Mus musculus Tcf7l1 Transcription factor 7-like 1

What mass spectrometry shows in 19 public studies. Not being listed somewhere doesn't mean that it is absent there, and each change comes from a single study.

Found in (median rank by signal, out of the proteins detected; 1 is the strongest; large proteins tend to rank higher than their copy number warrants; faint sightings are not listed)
- embryonic stem cells	rank 2800 of 5300 (4 studies, 1600 to 3600)
- pluripotent stem cells	rank 3900 of 7000 (1 study)
- somites	rank 4700 of 7500 (1 study)
- ovary	rank 5000 of 7900 (1 study)
- kidney glomerulus	rank 5700 of 8800 (1 study)

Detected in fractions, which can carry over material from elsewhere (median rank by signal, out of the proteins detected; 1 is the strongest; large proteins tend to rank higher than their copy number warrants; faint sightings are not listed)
- embryonic stem cells, chromatin	rank 1100 of 6100 (2 studies, 530 to 1600)
- embryonic stem cells, nucleus	rank 1700 of 6700 (1 study)

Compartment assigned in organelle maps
- nuclear chromatin	E14TG2a cells
- chromatin	E14TG2a cells

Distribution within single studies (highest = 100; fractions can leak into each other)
- fractions of neural stem cells: nucleus 100, whole 48, cytosol 30

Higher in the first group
- mouse embryonic stem cells (E14TG2a) differentiated towards epiblast-like cells; 72 h of epiblast-like cell induction vs untreated: 2.2-fold (n=4)
- mouse E14Tg2a embryonic stem cells; PD0325901 only (CHIR99021 withdrawn) for 1 day vs 2iL: 2-fold (n=3)
- epiblast-like cells differentiated for 48 h from mouse J1 embryonic stem cells vs naive mouse J1 embryonic stem cells cultured in 2i/LIF; epiblast-like cells (48 h differentiation) vs naive embryonic stem cells, both wild type: 1.9-fold (n=3)

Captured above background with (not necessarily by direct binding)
- streptavidin pull-downs from mouse embryonic stem cells stably expressing BirA* fusion proteins; BirA*-LSD1 pull-down vs BirA*-NLS, before retinoic acid: 2.9-fold (n=4)
- streptavidin pull-downs from mouse embryonic stem cells expressing a p300 proximity-labelling fusion; biotin-labelled p300 proximity pull-down vs no-biotin control: quantified only in Plus biotin (n=6)

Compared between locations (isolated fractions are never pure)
- mouse neural stem cells; nucleus vs whole cell input: 2.1-fold higher (n=4)
- mouse neural stem cells; nucleus vs cytosol: 3.3-fold higher (n=4)

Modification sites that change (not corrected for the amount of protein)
- S168 phosphorylation (Q9Z1J1): mouse 3T3-L1 adipocytes differentiated in culture; dexamethasone vs untreated, both insulin-stimulated: 1.7-fold higher (n=4)
- S173 phosphorylation (Q9Z1J1): ULK1/ULK2 double knockout mouse embryonic fibroblasts; HBSS starvation (1 h) vs fed DMEM, in ULK1-re-expressing cells: 2.6-fold lower (n=5)
- T164 phosphorylation (Q9Z1J1): mouse 3T3-L1 adipocytes differentiated in culture; TNF vs untreated, both insulin-stimulated: 3-fold lower (n=4)